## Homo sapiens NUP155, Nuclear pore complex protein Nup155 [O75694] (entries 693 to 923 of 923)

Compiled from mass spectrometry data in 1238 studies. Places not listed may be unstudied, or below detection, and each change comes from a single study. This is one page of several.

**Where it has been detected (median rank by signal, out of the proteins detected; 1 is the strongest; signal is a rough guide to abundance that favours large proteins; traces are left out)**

C3A cells — no. 2000 of 3400 (1 study)
esophageal epithelium — no. 1700 of 2500 (1 study)
bronchoalveolar lavage fluid — no. 2300 of 4600 (1 study)
kidney cortex — no. 2600 of 6200 (1 study)
microglia — no. 2900 of 7200 (1 study)
thyroid gland — no. 2200 of 4100 (2 studies, 2000 to 2300)
thoracic aorta — no. 2800 of 6800 (1 study)
cardiac microtissue — no. 1900 of 3300 (1 study)
kidney tubules — no. 2400 of 5000 (1 study)
heart — no. 1800 of 2800 (1 study)
choroid plexus organoids — no. 2800 of 6300 (1 study)
sonicate fluid — no. 1800 of 2700 (1 study)
heart left ventricle — no. 2900 of 6800 (2 studies, 2300 to 3500)
pancreatic ductal adenocarcinoma xenograft (Homo sapiens with Mus musculus) — no. 1900 of 2800 (1 study)
jejunal enterocytes — no. 2800 of 6200 (1 study)
epidermis of skin equivalent — no. 2100 of 3700 (1 study)
liver — no. 2500 of 4900 (15 studies, middle half 1900 to 2600)
endometrium — no. 2300 of 4000 (1 study)
paraganglioma — no. 2100 of 3500 (1 study)
brown adipocytes — no. 2000 of 3100 (1 study)
circulating osteoprogenitor cells — no. 1900 of 2900 (1 study)
brain organoids (Homo sapiens with Oropouche virus) — no. 2600 of 5200 (1 study)
left ventricle myocardium — no. 1900 of 2800 (1 study)
monocyte-derived mature dendritic cells — no. 2300 of 3900 (1 study)
mature monocyte-derived dendritic cells — no. 2300 of 3800 (1 study)
HFF-1 cells (Homo sapiens with Monkeypox virus) — no. 2000 of 3000 (1 study)
interventricular septum — no. 2700 of 5400 (1 study)
hepatocyte spheroids — no. 2200 of 3400 (2 studies, 2100 to 2200)
monocytes — no. 2100 of 3000 (3 studies, 1000 to 2400)
colorectal adenoma — no. 2700 of 5200 (2 studies, 2600 to 2900)
honeycomb cyst airway — no. 2300 of 3500 (1 study)
CA1 region of hippocampus — no. 2900 of 5300 (1 study)
cerebral cortex — no. 3000 of 5600 (3 studies, 2100 to 3100)
brain — no. 2800 of 5100 (3 studies, 1900 to 3300)
white matter — no. 3300 of 6900 (1 study)
neuroepithelial stem cells — no. 2300 of 3200 (1 study)
monocyte-derived mature dendritic cells (Homo sapiens with Human alphaherpesvirus 2) — no. 2500 of 3900 (1 study)
hippocampus — no. 3000 of 5300 (1 study)
mature monocyte-derived dendritic cells (Homo sapiens with human herpesvirus 2) — no. 2600 of 3800 (1 study)
coronary artery smooth muscle cells — no. 2600 of 4000 (1 study)
iPSC-derived midbrain dopaminergic neurons — no. 3400 of 6800 (2 studies, 3400 to 3500)
urinary bladder — no. 2800 of 4600 (1 study)
blastocyst — no. 3300 of 5800 (1 study)
left ventricle — no. 3800 of 6700 (2 studies, 3600 to 3900)
skeletal muscle — no. 3200 of 4600 (2 studies, 2800 to 3600)
left atrium — no. 3600 of 5300 (1 study)

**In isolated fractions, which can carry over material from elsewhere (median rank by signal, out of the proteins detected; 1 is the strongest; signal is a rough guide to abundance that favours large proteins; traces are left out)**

SHEP21N cells, membranes — no. 57 of 3200 (1 study)
foreskin fibroblasts, nucleus — no. 110 of 4500 (1 study)
PC-3 cells, membranes — no. 120 of 4600 (1 study)
PNT2 cells, membranes — no. 110 of 3000 (1 study)
RPE1 cells, chromatin — no. 220 of 4600 (1 study)
HCT116 cells, nucleus — no. 210 of 3100 (4 studies, 60 to 520)
KBM-7 cells, chromatin — no. 230 of 3200 (1 study)
HEK293 cells, chromatin — no. 300 of 4500 (1 study)
Caco-2 cells, membranes — no. 250 of 2600 (1 study)
fibroblasts, nucleus (Homo sapiens with Murine respirovirus) — no. 400 of 6600 (1 study)
HEK293F cells, nucleus — no. 360 of 5100 (1 study)
fibroblasts, nucleus — no. 410 of 6600 (1 study)
naive pluripotent stem cells, chromatin — no. 380 of 5600 (1 study)
U2OS cells, microtubule-enriched residue — no. 270 of 2800 (1 study)
SK-BR-3 cells, membranes — no. 260 of 2500 (1 study)
K562 cells, NP-40-soluble fraction — no. 390 of 5400 (1 study)
keratinocytes, integrin adhesion complexes — no. 220 of 1500 (1 study)
MOLM-13 cells, mitochondria — no. 270 of 2100 (1 study)
MDA-MB-231 cells, cell surface — no. 130 of 450 (1 study)
fetal cortex cerebroids, insoluble extracellular matrix fraction — no. 300 of 2500 (1 study)
HEK293T cells, FUS droplets — no. 320 of 2400 (1 study)
HEK293T cells, gel filtration complex fractions — no. 260 of 1500 (1 study)
Huh7 cells, nucleus — no. 460 of 4200 (1 study)
pancreatic cancer cell lines, nucleus — no. 400 of 2800 (1 study)
LAPC-4 cells, extracellular vesicles — no. 580 of 5600 (1 study)
HL-60 cells, nucleus — no. 280 of 1300 (1 study)
HEK293T cells, REEP5-positive ER membrane vesicles — no. 480 of 3700 (1 study)
IMR-90 cells, insoluble fraction — no. 680 of 7300 (1 study)
HEK293 cells, Sarkosyl-soluble fraction — no. 470 of 3300 (1 study)
rhabdomyosarcoma cells, membranes — no. 580 of 4500 (1 study)
RS4;11 cells, cell surface — no. 450 of 2600 (1 study)
kidney organoids, cellular fraction — no. 580 of 4100 (1 study)
HT-1197 cells, amyloid fraction — no. 360 of 1500 (1 study)
iPSC-derived cardiac fibroblast matrix, decellularized extracellular matrix — no. 730 of 5700 (1 study)
HEK293 cells, soluble fraction — no. 640 of 4300 (1 study)
iPSC-derived cortical neurons, insoluble fraction — no. 560 of 3200 (1 study)
K562 cells, lysosomal insoluble fraction — no. 590 of 3600 (1 study)
glioblastoma cells, mitochondria-associated membranes — no. 880 of 7500 (1 study)
foreskin fibroblasts, cytoplasm — no. 820 of 5900 (1 study)
H1299 cells, nuclear inclusions — no. 620 of 3300 (1 study)
MRC-5 cells, membranes — no. 580 of 2800 (1 study)
HEK293 cells, nucleoplasm — no. 680 of 3700 (2 studies, 550 to 810)
HEK293T cells, SEC61b-positive ER membrane vesicles — no. 460 of 1700 (1 study)
U2OS cells, chromatin — no. 740 of 4400 (2 studies, 530 to 950)
HEK293 cells, mitochondria — no. 810 of 5200 (4 studies, 720 to 1900)
Huh7 cells, cytoplasm — no. 870 of 5700 (1 study)
HEK293 cells, cytosol — no. 680 of 3500 (1 study)
HCT116 cells, cytoplasm — no. 610 of 2700 (1 study)
kidney tubulointerstitium, cellular fraction — no. 530 of 2000 (1 study)
AMO-1 cells, cell surface — no. 710 of 3400 (1 study)
HEK293T cells, microsomes — no. 990 of 6400 (1 study)
MDS-L cells, nucleus — no. 630 of 2400 (1 study)
SU-DHL-5 cells, chromatin — no. 740 of 3400 (1 study)
MIA PaCa-2 cells, membranes — no. 640 of 2300 (1 study)
HEK293 cells, exported nanoparticle-condensate complexes — no. 680 of 2500 (1 study)
MDA-MB-231 cells, nucleus — no. 930 of 4600 (1 study)
NCCIT cells, membranes — no. 820 of 3400 (1 study)
K562 cells, lysosomes — no. 860 of 3700 (1 study)
kidney organoids, extracellular matrix — no. 860 of 3500 (1 study)
T128 cells, cell surface — no. 780 of 2800 (1 study)
NCI-H358 cells in decellularized lung scaffold, extracellular matrix extract (Homo sapiens with Rattus norvegicus) — no. 810 of 3000 (1 study)
16HBE14o- cells, microvesicles — no. 950 of 3800 (1 study)
A549 cells, late endosomes (Homo sapiens with Influenza A virus) — no. 1400 of 7200 (1 study)
U2OS cells, nucleus — no. 900 of 3100 (1 study)
NGP cells, plasma membrane — no. 1200 of 5500 (1 study)
IMR-5 cells, plasma membrane — no. 1100 of 4500 (1 study)
PC-3 cells, extracellular vesicles — no. 1000 of 3600 (1 study)
HEK293F cells, microsomes — no. 1000 of 3500 (1 study)
A549 cells, early endosomes (Homo sapiens with Influenza A virus) — no. 1600 of 7400 (1 study)
neuroblastoma xenograft, plasma membrane — no. 1300 of 4500 (1 study)
SK-N-BE(2)-C cells, plasma membrane — no. 1400 of 4900 (1 study)
engineered vascular tissue, ECM-enriched extract (guanidine) — no. 1700 of 7800 (1 study)
fibroblasts, organelles — no. 1800 of 6700 (1 study)
metastatic melanoma tissue, extracellular vesicles — no. 1800 of 6000 (1 study)
fibroblasts, organelles (Homo sapiens with Murine respirovirus) — no. 1900 of 6700 (1 study)
cerebral cortex, microvessels — no. 1800 of 6100 (1 study)

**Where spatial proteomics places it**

nucleus — NCI-H1975 cells, NCI-H727 cells, U2OS cells, liver, SGBS adipocytes, SGBS preadipocytes, THP-1 cells

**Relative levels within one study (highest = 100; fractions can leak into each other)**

RERF-LC-KJ cells 100, PC-3 cells 47, ABC-1 cells 4
RS4;11 cells cell surface 100, BEL-1 cells cell surface 42, BV-173 cells cell surface 38, EBV B lymphoblastoid cells cell surface 31, down to SUP-B15 cells cell surface 7
HL-60 cells 100, PLB-985 cells 61, NB4 cells 55, THP-1 cells 52, down to Mono-Mac-6 cells 35
embryonic stem cells 100, 2102Ep cells 68, foreskin fibroblasts 40
induced pluripotent stem cells 100, iPSC-derived endothelial cells 35, HUVEC 24
fractions of trophectoderm stem cells: whole 100, nanovesicles 81
PH5CH hepatocytes 100, SNU-182 cells 98, Hep3B cells 89, HepG2 cells 79, down to HLE cells 46
HPAC cells 100, Panc 10.05 cells 85, MIA PaCa-2 cells 79, AsPC-1 cells 49, down to SW1990 cells 41
PH5CM-LTb1 cells 100, PH5CH-LTm cells 91, PH5CH cells 86, SNU-182 cells 85, down to HLE cells 40
fractions of neural stem cells: nucleus 100, whole 55, cytosol 38
fractions of HEK293T cells: REEP5-positive ER membrane vesicles 100, microsomes 39, whole 31
fractions of MDA-MB-231 cells: blebbisomes 100, motile vesicles 77, small extracellular vesicles 53, large extracellular vesicles 40

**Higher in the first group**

ARDS vs healthy control, in sorted CD14++CD16- classical blood monocytes of adults: 3.3× (n=4)
development group (neonates and infants) vs children and adults, in brain microvessels isolated from post-mortem human cortex: 2.2× (n=10)
colorectal adenocarcinoma vs matched benign colonic mucosa, in colorectal adenocarcinoma tissue of colorectal cancer patients vs colonic mucosa of colorectal cancer patients: 2.3× (n=15)
conversion into adipocyte-like cells vs non-converted fibroblasts, in normal human dermal fibroblasts cultured in vitro: 31× (n=6)
MG132 vs DMSO in complete medium, in human HEK293T cells: 1.8× (n=4)
MG132 vs DMSO in cysteine-free medium, in human HEK293T cells: 2.8× (n=4)
MLN4924 vs DMSO in cysteine-free medium, in human HEK293T cells: 2.1× (n=4)
iPSC 201B7 vs parental dermal fibroblasts, in human induced pluripotent stem cells 201B7 vs human dermal fibroblasts HDF1388 in culture: 2.4× (n=3)
HSV-1 (MOI 1, 5 days) vs mock infection, in human iPSC-derived (KOLF2.1J) neurons differentiated for 21 days: 1.5× (n=3)
activation for 6 h vs unstimulated, in human Jurkat T cells: 1.6× (n=3)
CDS2 knockout vs control sgRNA, in human K562 leukemia cells: 1.5× (n=4)
imatinib-resistant ImR vs parental K562, both drug-free, in human K562 chronic myeloid leukemia cells and their imatinib-resistant derivative ImR: 1.3× (n=4)
hepatocellular carcinoma tumor vs adjacent non-tumor tissue, in liver tissue from patients with hepatocellular carcinoma: 2.6× (n=124)
5 uM brequinar (7 days) vs DMSO, in human PaTu-8902 pancreatic cancer cells: 1.3× (n=3)
day 18 vs day 0 of neuronal induction, 3D culture, in human ReNcell neural stem cells differentiated into neurons: 1.4× (n=2)
2 days after wounding vs 1 day after wounding, in full-thickness skin biopsies from leg wounds of healthy older adults: 1.6× (n=14)
7 days after wounding vs 1 day after wounding, in full-thickness skin biopsies from leg wounds of healthy older adults: 1.5× (n=14)
oxaliplatin vs untreated, both with scramble siRNA, in human SW620 colorectal cancer cells: 2× (n=3)
oxaliplatin vs untreated, both with OGT knockdown, in human SW620 colorectal cancer cells: 2× (n=3)
MVA infection (12 h) vs mock-infected (12 h), in PMA-differentiated human THP-1 macrophages: 1.4× (n=2)
MVA infection with cytosine arabinoside (12 h) vs mock-infected (12 h), in PMA-differentiated human THP-1 macrophages: 1.3× (n=2)

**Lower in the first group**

vemurafenib (24 h) vs untreated, in human A375 melanoma cells: 1.7× (n=3)
24 h after induction vs uninduced, both DMSO vehicle, in chromatin fraction of human BLaER1 cells: 1.8× (n=3)
day 43 vs day 0 of differentiation, in human cerebral organoids derived from stem cells: 1.4× (n=4)
day 70 vs day 0 of differentiation, in human cerebral organoids derived from stem cells: 1.7× (n=4)
day 120 vs day 0 of differentiation, in human cerebral organoids derived from stem cells: 1.7× (n=4)
cortical organoids (IDMA medium) vs undifferentiated iPSCs, in 10-week cortical organoids differentiated from human induced pluripotent stem cells vs human induced pluripotent stem cells (UCLiOO017-A-1 line): 2.6× (n=3)
cortical organoids (BrainPhys medium) vs undifferentiated iPSCs, in 10-week cortical organoids differentiated from human induced pluripotent stem cells vs human induced pluripotent stem cells (UCLiOO017-A-1 line): 2.1× (n=3)
120 days of differentiation vs undifferentiated stem cells, in human neocortex-derived neuroepithelial stem cell cultures: 1.5× (n=2)
day 12 of hepatogenic differentiation vs day 0 undifferentiated, in human induced pluripotent stem cells undergoing hepatogenic differentiation: 2.5× (n=4)
day 12 of HC3X differentiation vs day 0 undifferentiated, in human induced pluripotent stem cells undergoing hepatogenic differentiation: 2.9× (n=4)
day 20 of HC3X differentiation vs day 0 undifferentiated, in human induced pluripotent stem cells undergoing hepatogenic differentiation: 2.3× (n=4)
venetoclax-azacitidine resistant subline vs parental, in human HL-60 acute myeloid leukemia cells: 2.6× (n=4)
miR-940 overexpression vs control pre-miR transfection, in human HT-1080 fibrosarcoma cells: 1.6× (n=4)
ionizing radiation-induced senescence vs proliferating cells, in human hTERT RPE-1 retinal pigment epithelial cells: 2.1× (n=4)
induced hepatocytes vs iPSCs, both control, in induced hepatocytes differentiated from human iPSCs in culture vs human induced pluripotent stem cells: 1.9× (n=5)
day 1 vs day 0 of neuronal differentiation, in H9 human embryonic stem cells differentiating into induced neurons by NGN2 induction: 1.4× (n=2)
day 2 vs day 0 of neuronal differentiation, in H9 human embryonic stem cells differentiating into induced neurons by NGN2 induction: 1.4× (n=2)
day 4 vs day 0 of neuronal differentiation, in H9 human embryonic stem cells differentiating into induced neurons by NGN2 induction: 1.5× (n=2)
day 6 vs day 0 of neuronal differentiation, in H9 human embryonic stem cells differentiating into induced neurons by NGN2 induction: 1.7× (n=2); this study has 3 more such comparisons
9 days of differentiation vs undifferentiated iPSCs, in human iPSC-derived NGN2-induced glial-free excitatory neurons (igNeurons) differentiated from iPSCs: 2.4× (n=3)
day 40 neurons vs undifferentiated iPSCs, in human iPSC-derived NGN2-induced glial-free excitatory neurons (igNeurons) differentiated from iPSCs: 5.4× (n=3)
day 60 vs day 5 of maturation, cTnC D65A mutant, in human iPSC-derived cardiomyocytes: 7.7× (n=3)
iPSC-derived endothelial cells (day 21) vs undifferentiated iPSCs, in human iPSC-derived endothelial cells vs human induced pluripotent stem cells: 2.3× (n=3)
day 14 of neuronal differentiation vs undifferentiated iPSCs, in human KOLF2.1J iPSCs differentiated into neurons in culture: 1.5× (n=5)
day 21 of neuronal differentiation vs undifferentiated iPSCs, in human KOLF2.1J iPSCs differentiated into neurons in culture: 1.6× (n=5)
day 28 of neuronal differentiation vs undifferentiated iPSCs, in human KOLF2.1J iPSCs differentiated into neurons in culture: 2.1× (n=5)
day 4 of differentiation vs day 0 iPSCs, in human Ff-I01 iPSCs differentiated into hepatocyte-like cells in 2D culture: 1.5× (n=2)
day 11 of differentiation vs day 0 iPSCs, in human Ff-I01 iPSCs differentiated into hepatocyte-like cells in 2D culture: 1.4× (n=3)
day 13 of differentiation vs day 0 iPSCs, in human Ff-I01 iPSCs differentiated into hepatocyte-like cells in 2D culture: 1.7× (n=3)
day 17 of differentiation vs day 0 iPSCs, in human Ff-I01 iPSCs differentiated into hepatocyte-like cells in 2D culture: 1.6× (n=2)
day 21 of differentiation vs day 0 iPSCs, in human Ff-I01 iPSCs differentiated into hepatocyte-like cells in 2D culture: 2.3× (n=3)
MYLIP knockdown vs non-targeting control, in lysosomes isolated by Lyso-IP from human K562 CRISPRi cells (total lysosomal extract): 1.4× (n=3)
differentiation day 4 (96 h) vs proliferating myoblasts (day -1), in immortalized human KM155C25 skeletal muscle satellite cells: 1.3× (n=3)
hepatocellular carcinoma vs intrahepatic cholangiocarcinoma on normal liver, in fresh-frozen tumour tissue from patients with liver or bile duct cancers: 2.5× (n=6)
day 15 of differentiation vs day 0, wild type, in human LUHMES cells differentiated towards neurons in culture: 1.5× (n=3)
palbociclib (7 days) vs DMSO, in serum-containing medium, in human MDA-MB-231 breast cancer cells: 1.6× (n=2)
palbociclib (7 days) vs DMSO, serum-free medium for the last 24 h, in human MDA-MB-231 breast cancer cells: 1.4× (n=3)
doxycycline-induced EWSR1-FLI1 knockdown vs untreated, in human MHH-ES-1 Ewing sarcoma cells with doxycycline-inducible EWSR1-FLI1 shRNA: 1.5× (n=3)
IGF1 supplementation vs none, day 7 of differentiation, in primary human myotubes differentiated in culture from skeletal muscle myoblasts in serum-free medium: 1.7× (n=4)
day 10 vs day 1 of differentiation, with IGF1, in primary human myotubes differentiated in culture from skeletal muscle myoblasts in serum-free medium: 1.6× (n=4)
PRLX-93936 (500 nM, 6 h) vs DMSO, in human PANC-1 pancreatic cancer cells: 2.4× (n=2)
PRLX-93936 (500 nM, 10 h) vs DMSO, in human PANC-1 pancreatic cancer cells: 2× (n=3)
day 18 vs day 0 of neuronal induction, 2D culture, in human ReNcell neural stem cells differentiated into neurons: 1.5× (n=2)
differentiated vs undifferentiated, wild type, in human SH-SY5Y neuroblastoma cells: 1.6× (n=3)
500 nM decitabine vs untreated, in human SKOV3-IP1 ovarian cancer cells: 1.6× (n=3)

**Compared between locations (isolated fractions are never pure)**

embryonal carcinoma cells vs foreskin fibroblasts, in Homo sapiens: 1.7× higher (n=3)
cancer-associated fibroblasts vs cancer cell lines, in Homo sapiens: 1.7× lower (n=3)
nucleus vs cytosol, resting cells, in Homo sapiens CD4+ T cells: 3.3× higher (n=3)
membrane/organelle fraction vs cytosol, resting cells, in Homo sapiens CD4+ T cells: 2.7× higher (n=3)
isolated cerebral vessels vs bulk cortical tissue, in cortical brain tissue of healthy adult humans: 11× higher (n=4)
nucleus vs cytoplasm in mock-infected cells, in Homo sapiens cultured cells: 3.6× higher (n=4)
embryonic stem cells vs foreskin fibroblasts, in Homo sapiens: 2.4× higher (n=3)
fibroblasts vs iPSCs, in Homo sapiens: 1.5× lower (n=3)
foreskin fibroblasts vs H9 embryonic stem cells, in Homo sapiens: 1.4× lower (n=3)
nuclear vs cytoplasmic fraction, mock-infected, in Homo sapiens foreskin fibroblasts: 9.7× higher (n=3)
nuclear fraction vs cytoplasmic fraction, in Homo sapiens HEK293F cells: 8.8× higher (n=4)
HLE cells vs PH5CH hepatocytes, in Homo sapiens: 2× lower (n=3)
HUVECs vs iPSCs, in Homo sapiens: 3.2× lower (n=3)
neurites vs somata, wild-type ZNF804A, in Homo sapiens iPSC-derived cortical neurons: 2× lower (n=5)
liver sinusoidal endothelial cells vs hepatocytes, in Homo sapiens: 1.7× higher (n=3)
MCF-7 vs HEK293 cells, in Homo sapiens: 1.9× lower (n=3)
nucleus vs whole cell input, in human neural stem cells: 1.7× higher (n=4)
nucleus vs cytosol, in human neural stem cells: 2.6× higher (n=4)
PC3 vs 22RV1 cells, both vehicle controls in full medium, in Homo sapiens: 2.6× higher (n=2)
small membrane-bound remnants vs cell lysate, in human SW620 colorectal cancer cells: quantified only in SW620 lysate (n=3)

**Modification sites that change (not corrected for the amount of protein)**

S4 phosphorylation (O75694): cisplatin for 24 h vs untreated, V5 control cells, in human OVCAR5 ovarian cancer cells: 2× lower (n=4)
S992 phosphorylation (O75694): 30 min anti-IgM stimulation vs unstimulated, both with DMSO solvent, in human BL-2 Burkitt lymphoma cells: 1.5× higher (n=2)
S992 phosphorylation (O75694): activation for 15 min vs unstimulated, in human Jurkat T cells: 1.7× higher (n=3)
S992 phosphorylation (O75694): activation for 6 h vs unstimulated, in human Jurkat T cells: 1.8× higher (n=3)
S992 phosphorylation (O75694): cisplatin for 24 h vs untreated, V5-CT45 cells, in human OVCAR5 ovarian cancer cells: 1.8× lower (n=4)
S992 phosphorylation (O75694): DYRK1B-SFB overexpression (doxycycline, 36 h) vs DYRK1B control line, in human RPE1 epithelial cells: 1.7× lower (n=2)
S992 phosphorylation (O75694): SCF (30 min) vs untreated, in human skin-derived mast cells cultured from skin: 2.1× higher (n=3)
S992 phosphorylation (O75694): SCF (30 min) vs untreated, in human skin-derived mast cells cultured from foreskin tissue: 2.1× higher (n=3)
S992 phosphorylation (O75694): MRTX1257 (24 h) vs DMSO, in human SW837 colorectal cancer cells: 1.4× lower (n=4)
S994 phosphorylation (O75694): DYRK1B-SFB overexpression (doxycycline, 36 h) vs DYRK1B control line, in human RPE1 epithelial cells: 1.5× lower (n=2)